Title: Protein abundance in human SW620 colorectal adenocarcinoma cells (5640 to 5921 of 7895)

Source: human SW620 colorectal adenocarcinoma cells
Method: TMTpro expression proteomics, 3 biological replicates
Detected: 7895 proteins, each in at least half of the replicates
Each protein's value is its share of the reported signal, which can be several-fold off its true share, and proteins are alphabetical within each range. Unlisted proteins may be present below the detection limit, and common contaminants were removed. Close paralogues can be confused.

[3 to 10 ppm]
ABL1
ADAMTSL2
ADAT2
AGTRAP
AKR7L
AP1G2
AP4E1
APCDD1
APOBEC3B
ARHGAP21
ARHGAP23
ARK2N
ARL15
ARL6
ARL6IP6
ARMC9
ATAD5
ATXN7L3B
AZI2
B4GALT1
B4GAT1
BACH1
BCL7C
BCR
BMPR1A
BPGM
BRPF1
BTD
C16orf87
C18orf32
C7orf25
CAAP1
CAVIN3
CCDC126
CCDC174
CD4
CDC34
CDCA2
CHCHD1
CIC
CLDN11
CMTM4
COMMD4
COMMD7
CPNE7
CRELD1
CTBS
CTNNA2
CYHR1
CYTH2
DAAM1
DAB2
DCAF16
DCUN1D3
DHRS7B
DNAJB4
DNAJC6
DOK1
DPCD
DPY19L1
DPY19L4
DUS4L
DUSP23
DXO
EBAG9
EBP
EFNB1
EGFR
EIF2AK4
EIF4EBP2
EIF4ENIF1
ELL
ENTPD6
EOGT
EPHA4
ERCC6
ERVMER34-1
EXOC6B
EXOG
EXT2
FAAP100
FADS3
FAM32A
FAM83D
FASTKD1
FCGRT
FGF19
FGGY
FHIP2A
FRA10AC1
GALT
GATAD1
GDE1
GDPD3
GGT7
GLCE
GOSR2
GPAT3
GPBP1
GPN3
GZF1
HLA-B
HPS3
HRAS
ICE2
IFITM3
IGFBP4
INPP5B
IPO13
ISL2
JUND
KIAA1191
KLK6
LGALS7
LIN54
LTO1
MAGEB2
MAP2
MARF1
MCM10
MCRS1
ME3
MED28
METTL17
MFSD6
MIDEAS
MINDY3
MINK1
MLLT6
MORC4
MPV17L2
MRFAP1
MRPL18
MTFR1
MTHFR
MTMR10
NADK
NAPB
NAT14
NBEAL2
NEPRO
NFATC3
NFYA
NKTR
NR2F6
NSUN5P2
OSBPL10
PABIR2
PAN2
PBXIP1
PDZD11
PEX13
PHACTR2
PHC3
PHF20L1
PHF23
PIEZO1
PIGA
PIGH
PIK3C2B
PJA1
PLAUR
PLEKHA2
PLP2
POLR2D
POLR2J
PPP1R1B
PRKACG
PRPF40B
PSEN1
PSMG4
PXMP4
R3HDM1
RAB23
RAB27A
RABAC1
RAD18
RAD9A
RAMAC
RBFA
RBFOX1
RBM20
RCHY1
REEP6
RGS10
RIN1
RNF181
RNF31
RNLS
RNPC3
ROMO1
RRN3
S100A14
SAT2
SCML2
SEC14L1
SEC14L2
SELENBP1
SEMA3A
SENP6
SENP8
SEPHS2
SERGEF
SERINC3
SGF29
SGPP1
SIKE1
SIRPA
SIRT3
SLC14A1
SLC29A1
SLC30A5
SLC33A1
SLC35G2
SLC6A8
SMARCAL1
SMOX
SOS1
SP4
SPNS1
SPPL2A
STK32C
STXBP5
SVBP
SYNJ1
TADA1
TAF4
TAF9B
TANK
TASOR2
TBP
TBPL1
TCF3
TCHP
TCIRG1
TENT2
TGFB1
THAP11
TMEM126B
TMEM201
TMEM63B
TNK1
TOMM5
TONSL
TPM1
TRAF7
TRAPPC2
TRIM16
TRMT10A
TRMT2B
TRUB2
TSPAN9
TSR3
TUBA3E
TUBE1
TUT1
TXNL4B
TYSND1
TYW5
UBE2D1
UQCC3
UQCC6
VEZF1
VEZT
VPS54
WIPI1
XPA
XPO6
YAE1
ZBTB21
ZBTB7A
ZDHHC17
ZFP37
ZFP62
ZFYVE27
ZHX2
ZNF254
ZNF316
ZNF567
ZNRF2
ZSWIM8
ZZZ3